== LSM8 – U6 snRNA-associated Sm-like protein LSm8, Bos taurus ==

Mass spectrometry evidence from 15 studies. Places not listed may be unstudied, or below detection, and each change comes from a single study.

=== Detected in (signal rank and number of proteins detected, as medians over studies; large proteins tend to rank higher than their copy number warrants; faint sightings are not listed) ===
  submandibular gland | rank 580 of 3100 (1 study)
  MDBK cells | rank 680 of 3100 (1 study)
  rumen wall | rank 290 of 560 (1 study)
  MDBK cells (Bos taurus with Caprine alphaherpesvirus 1) | rank 700 of 3100 (1 study)
  testis | rank 860 of 4400 (1 study)
  myoblasts | rank 1200 of 4800 (1 study)
  vitreous humor | rank 630 of 1200 (1 study)
  blastocyst | rank 1200 of 2300 (1 study)
  corpus luteum | rank 1000 of 1700 (1 study)
  anterior pituitary | rank 1600 of 3800 (1 study)
  cumulus cells | rank 1400 of 2100 (1 study)
  rumen epithelium | rank 1900 of 3000 (1 study)
  arcuate nucleus | rank 2300 of 4300 (1 study)
  kidney | rank 2900 of 5200 (1 study)
  granulosa cells | rank 2600 of 4100 (1 study)

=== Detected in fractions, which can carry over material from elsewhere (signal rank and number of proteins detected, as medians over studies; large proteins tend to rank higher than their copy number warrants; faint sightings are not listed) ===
  endometrium, decellularized extracellular matrix | rank 56 of 1900 (1 study)
  oviduct, decellularized extracellular matrix | rank 86 of 2500 (1 study)
  ovarian cortex, decellularized extracellular matrix | rank 90 of 1900 (1 study)
  ovarian medulla, decellularized extracellular matrix | rank 130 of 2200 (1 study)